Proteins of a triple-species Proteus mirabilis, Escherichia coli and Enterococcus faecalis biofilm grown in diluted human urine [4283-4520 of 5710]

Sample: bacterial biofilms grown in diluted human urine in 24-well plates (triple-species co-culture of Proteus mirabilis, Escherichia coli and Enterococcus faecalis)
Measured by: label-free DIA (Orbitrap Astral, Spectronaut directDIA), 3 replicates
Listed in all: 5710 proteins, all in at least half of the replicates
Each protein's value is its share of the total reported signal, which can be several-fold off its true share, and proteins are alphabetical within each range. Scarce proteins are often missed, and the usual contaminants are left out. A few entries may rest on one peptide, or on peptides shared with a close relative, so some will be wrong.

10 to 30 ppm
add (Adenosine deaminase) from Proteus mirabilis; c1575 (P21 prophage-derived major head protein) from Escherichia coli; caiA (Crotonobetainyl-CoA reductase) from Proteus mirabilis; cca (Multifunctional CCA protein) from Escherichia coli; coaE (Dephospho-CoA kinase) from Escherichia coli; dsbD (Thiol:disulfide interchange protein DsbD) from Escherichia coli; fadA (3-ketoacyl-CoA thiolase) from Escherichia coli; fdhD (Sulfur carrier protein FdhD) from Proteus mirabilis; fdhD (Sulfur carrier protein FdhD) from Escherichia coli; ispE (4-diphosphocytidyl-2-C-methyl-D-erythritol kinase) from Escherichia coli; modD (Putative pyrophosphorylase ModD) from Escherichia coli.
mutM (Formamidopyrimidine-DNA glycosylase) from Escherichia coli; nagZ (Beta-hexosaminidase) from Escherichia coli; pdxA (4-hydroxythreonine-4-phosphate dehydrogenase) from Escherichia coli; PMI2817 (UPF0270 protein PMI2817) from Proteus mirabilis; pyrDB (Dihydroorotate dehydrogenase B (NAD(+)), catalytic subunit) from Enterococcus faecalis; rnpA (Ribonuclease P protein component) from Escherichia coli; thiG (Thiazole synthase) from Proteus mirabilis; tilS (tRNA(Ile)-lysidine synthase) from Proteus mirabilis; ugpC (sn-glycerol-3-phosphate import ATP-binding protein UgpC) from Escherichia coli; ureE (Urease accessory protein UreE) from Proteus mirabilis; WP_000014594.1 (RNA chaperone/antiterminator CspA).
WP_000018005.1 (DNA-binding transcriptional regulator NfeR); WP_000025883.1 (UDP-forming cellulose synthase catalytic subunit); WP_000027205.1 (arginine ABC transporter ATP-binding protein ArtP); WP_000035632.1 (DNA polymerase II); WP_000040136.1 (purine nucleoside phosphorylase YfiH); WP_000044111.1 (Fe(3+)-hydroxamate ABC transporter permease FhuB); WP_000047434.1 (putative ABC transporter substrate-binding protein YdcS); WP_000074482.1 (MFS transporter); WP_000077285.1 (flavin reductase family protein); WP_000084525.1; WP_000091016.1 (manganese-binding transcriptional regulator MntR).
WP_000094025.1 (tRNA (N6-threonylcarbamoyladenosine(37)-N6)-methyltransferase TrmO); WP_000123197.1 (ribonuclease G); WP_000124608.1 (YtjB family periplasmic protein); WP_000130380.1 (luciferase-like monooxygenase); WP_000133631.1 (HTH-type transcriptional regulator UlaR); WP_000140634.1 (iron-enterobactin ABC transporter ATP-binding protein); WP_000156927.1 (ABC transporter ATP-binding protein); WP_000172013.1 (beta-lactamase regulator AmpE); WP_000191257.1 (inner membrane protein YhjD); WP_000204030.1 (DNA polymerase III subunit psi); WP_000204658.1 (prolipoprotein diacylglyceryl transferase).
WP_000211810.1 (enolase C-terminal domain-like protein); WP_000246149.1 (2-C-methyl-D-erythritol 4-phosphate cytidylyltransferase); WP_000257409.1 (glutaminase B); WP_000274617.1 (AraC family transcriptional regulator); WP_000282228.1 (bacteriocin immunity protein); WP_000285789.1 (4'-phosphopantetheinyl transferase AcpT); WP_000291567.1; WP_000360415.1 (lipopolysaccharide core heptosyltransferase RfaQ); WP_000378562.1 (shikimate transporter); WP_000384413.1 (co-chaperone HscB); WP_000409908.1 (MGMT family protein).
WP_000420115.1 (ribonuclease BN); WP_000440317.1 (HTH-type transcriptional activator AaeR); WP_000450738.1 (LexA family transcriptional regulator); WP_000468827.1 (sodium/glutamate symporter); WP_000487654.1 (lysophospholipase L2); WP_000495395.1 (DUF1116 domain-containing protein); WP_000528342.1 (fumarate hydratase FumD); WP_000545042.1 (NADH-quinone oxidoreductase subunit NuoE); WP_000548294.1 (DNA-binding transcriptional regulator YeiE); WP_000559889.1 (low conductance mechanosensitive channel YnaI); WP_000569711.1 (esterase).
WP_000584114.1 (LPS export ABC transporter permease LptF); WP_000602503.1 (2-dehydro-3-deoxy-D-gluconate 5-dehydrogenase KduD); WP_000612644.1 (NADH-quinone oxidoreductase subunit NuoK); WP_000612982.1 (FAD-binding and (Fe-S)-binding domain-containing protein); WP_000633082.1 (lipopolysaccharide core heptose(II) kinase RfaY); WP_000675178.1 (two-component system sensor histidine kinase BaeS); WP_000697907.1 (two-component system response regulator BasR); WP_000703047.1 (yersiniabactin biosynthesis salicylate synthase Irp9/YbtS); WP_000739679.1 (glycosyltransferase); WP_000741758.1; WP_000742141.1 (adenine-specific DNA-methyltransferase).
WP_000751634.1 (S-adenosyl-l-methionine hydroxide adenosyltransferase family protein); WP_000759106.1 (membrane integrity-associated transporter subunit PqiC); WP_000762401.1 (catabolite repressor/activator); WP_000771396.1 (YdiY family protein); WP_000775939.1 (exodeoxyribonuclease V subunit alpha); WP_000786345.1 (bifunctional DNA-binding transcriptional regulator/O6-methylguanine-DNA methyltransferase Ada); WP_000823885.1 (stress-induced protein YchH); WP_000829013.1 (formate dehydrogenase cytochrome b556 subunit); WP_000833684.1 (Uxu operon transcriptional regulator); WP_000846208.1 (ADP-ribosylglycohydrolase family protein); WP_000848173.1 (FAD-NAD(P)-binding protein).
WP_000856744.1 (transcription elongation factor GreB); WP_000883041.1 (glutaminase A); WP_000908554.1 (N-acetyltransferase); WP_000922688.1 (DUF808 domain-containing protein); WP_000923726.1 (1,6-anhydro-N-acetylmuramyl-L-alanine amidase AmpD); WP_000948824.1 (PTS galactosamine/N-acetylgalactosamine transporter subunit IIA); WP_000973126.1 (acyl-CoA dehydrogenase FadE); WP_000978105.1 (polysaccharide export protein Wza); WP_000997016.1 (2,5-didehydrogluconate reductase DkgB); WP_000998353.1 (L-fucose:H+ symporter permease); WP_001001736.1 (glycosyltransferase).
WP_001026418.1 (cytochrome c maturation protein CcmE); WP_001030339.1 (endonuclease III); WP_001033350.1 (C4-dicarboxylic acid transporter DauA); WP_001043146.1 (pyruvate/proton symporter CstA); WP_001076194.1 (NAD(P)H-dependent glycerol-3-phosphate dehydrogenase); WP_001131161.1 (FadR/GntR family transcriptional regulator); WP_001143220.1; WP_001157412.1 (tRNA 2-thiocytidine(32) synthetase TtcA); WP_001158220.1 (cystine ABC transporter permease); WP_001158929.1 (Fe3+-hydroxamate ABC transporter ATP-binding protein FhuC); WP_001170168.1 (asparaginase).
WP_001177639.1 (nitric oxide-sensing transcriptional repressor NsrR); WP_001181706.1 (acetolactate synthase small subunit); WP_001189652.1 (multicopper oxidase CueO); WP_001195231.1 (glutaredoxin 1); WP_001207660.1 (phage major tail tube protein); WP_001223137.1 (tRNA/rRNA methyltransferase); WP_001256548.1 (phosphatidylglycerophosphatase B); WP_001267923.1 (DNA polymerase III subunit delta'); WP_001272796.1 (glycerol-3-phosphate 1-O-acyltransferase PlsY); WP_001295200.1 (class I SAM-dependent methyltransferase); WP_001295552.1 (SCP2 domain-containing protein).
WP_001296239.1 (Kdo(2)-lipid A phosphotransferase); WP_001297764.1 (transcriptional regulator GlcC); WP_001298021.1 (TetR/AcrR family transcriptional regulator); WP_001298062.1 (HTH-type transcriptional regulator PapX); WP_001298382.1 (DNA-binding transcriptional regulator YqhC); WP_001298555.1 (lactate utilization protein C); WP_001298571.1 (glycyl-radical enzyme activating protein); WP_001304379.1 (nitrate reductase Z subunit alpha); WP_001304728.1 (beta-ketoacyl-[acyl-carrier-protein] synthase family protein); WP_001304787.1 (ATP-binding cassette domain-containing protein); WP_001304790.1 (uridine diphosphate-N-acetylglucosamine-binding protein YvcK).
WP_001304937.1 (GntR family transcriptional regulator); WP_001305111.1 (undecaprenyl-diphosphate phosphatase); WP_001305284.1 (L-fucose operon activator); WP_001305366.1 (IclR family transcriptional regulator); WP_001312137.1 (type I DNA topoisomerase); WP_001322949.1 (DUF417 family protein); WP_001351065.1 (MFS transporter); WP_001445319.1 (DNA-binding transcriptional regulator CecR); WP_001513404.1 (fimbria/pilus periplasmic chaperone); WP_001518711.1 (colibactin hybrid non-ribosomal peptide synthetase/type I polyketide synthase ClbB); WP_002355363.1 (ferrous iron transport protein B).
WP_002355855.1 (nucleotide pyrophosphohydrolase); WP_002356507.1 (XRE family transcriptional regulator); WP_002356512.1 (ABC transporter permease); WP_002357431.1 (MerR family transcriptional regulator); WP_002357812.1 (DNA/RNA non-specific endonuclease); WP_002366997.1 (glycoside hydrolase family 73 protein); WP_002382271.1 (PocR ligand-binding domain-containing protein); WP_002383026.1 (DUF1622 domain-containing protein); WP_002385445.1 (ATP:cob(I)alamin adenosyltransferase); WP_002407487.1; WP_002410237.1.
WP_002413524.1; WP_002413827.1; WP_002414065.1; WP_002414145.1 (substrate-binding domain-containing protein); WP_004242542.1 (ParD-like family protein); WP_004242614.1 (ATP-binding cassette domain-containing protein); WP_004242631.1 (FadR/GntR family transcriptional regulator); WP_004242697.1 (2OG-Fe(II) oxygenase); WP_004242789.1 (iron export ABC transporter permease subunit FetB); WP_004243086.1 (tRNA 2-thiocytidine(32) synthetase TtcA); WP_004243426.1 (mechanosensitive ion channel domain-containing protein).
WP_004243520.1 (flagellar motor switch protein FliM); WP_004243572.1 (protein DsrB); WP_004243671.1 (2-succinyl-6-hydroxy-2,4-cyclohexadiene-1-carboxylate synthase); WP_004244205.1 (PTS galactosamine/N-acetylgalactosamine transporter subunit IIA); WP_004244334.1 (PHP domain-containing protein); WP_004244501.1 (molybdopterin-synthase adenylyltransferase MoeB); WP_004244812.1 (LysR family transcriptional regulator); WP_004245028.1 (helix-turn-helix domain-containing protein); WP_004245070.1 (multidrug efflux transporter transcriptional repressor AcrR); WP_004245183.1 (Ni/Fe-hydrogenase cytochrome b subunit); WP_004245205.1 (FKBP-type peptidyl-prolyl cis-trans isomerase).
WP_004245418.1 (sigma 54-interacting transcriptional regulator); WP_004245630.1 (ABC transporter substrate-binding protein); WP_004245677.1 (ATP-binding cassette domain-containing protein); WP_004245691.1 (hydrogenase 4 membrane subunit); WP_004245875.1 (TetR/AcrR family transcriptional regulator); WP_004246023.1 (formaldehyde-responsive transcriptional repressor FrmR); WP_004246149.1 (DeoR family transcriptional regulator); WP_004246276.1 (metal-binding protein ZinT); WP_004246340.1 (ECA oligosaccharide polymerase); WP_004246362.1 (HTH-type transcriptional activator IlvY); WP_004246505.1 (DNA replication/repair protein RecF).
WP_004246740.1 (tripartite tricarboxylate transporter permease); WP_004246886.1 (YheV family putative zinc ribbon protein); WP_004247218.1 (2-dehydropantoate 2-reductase); WP_004247512.1 (hypothetical protein); WP_004247816.1 (LysR family transcriptional regulator); WP_004248207.1 (choline transporter); WP_004248618.1 (tagatose bisphosphate family class II aldolase); WP_004248701.1 (amino acid permease); WP_004248907.1 (Maf family protein); WP_004249015.1 (formate dehydrogenase subunit alpha); WP_004249044.1 (class I SAM-dependent methyltransferase).
WP_004249075.1 (phosphate ABC transporter permease PstA); WP_004249416.1 (metal-dependent hydrolase); WP_004250001.1 (hypothetical protein); WP_004250316.1; WP_004251618.1 (helix-turn-helix domain-containing protein); WP_004252240.1 (nicotinate-nucleotide adenylyltransferase); WP_004252595.1 (4Fe-4S dicluster domain-containing protein); WP_012367452.1 (branched-chain amino acid transport system II carrier protein); WP_012367520.1 (Y4yA family PLP-dependent enzyme); WP_012367720.1 (type VI secretion system protein TssA); WP_012367778.1.
WP_012367785.1 (phage major capsid protein); WP_012367868.1 (Imm53 family immunity protein); WP_012367874.1; WP_012367889.1; WP_012367977.1 (peptide ABC transporter substrate-binding protein); WP_012368013.1 (two-component system response regulator RssB); WP_012368021.1 (AAA family ATPase); WP_012368033.1; WP_012368077.1 (ATP-binding protein); WP_012368239.1 (HTH-type transcriptional regulator SgrR); WP_012368256.1 (GNAT family N-acetyltransferase).
WP_012368267.1; WP_012368319.1 (DNA polymerase II); WP_012368334.1; WP_012368421.1 (respiratory chain complex I subunit 1 family protein); WP_012368461.1 (regulatory protein RecX); WP_012368613.1 (phosphonoacetaldehyde hydrolase); WP_012368668.1; WP_012368804.1 (His-Xaa-Ser repeat protein HxsA); WP_012368821.1; WP_012368897.1 (restriction endonuclease); WP_024182243.1.
WP_026090399.1 (cell division protein FtsB); WP_041707089.1 (DUF523 and DUF1722 domain-containing protein); WP_170838183.1; yccX (Acylphosphatase) from Escherichia coli; yhaV (Toxin YhaV) from Escherichia coli; yhdE (dTTP/UTP pyrophosphatase) from Escherichia coli; yoeB (Toxin YoeB) from Escherichia coli.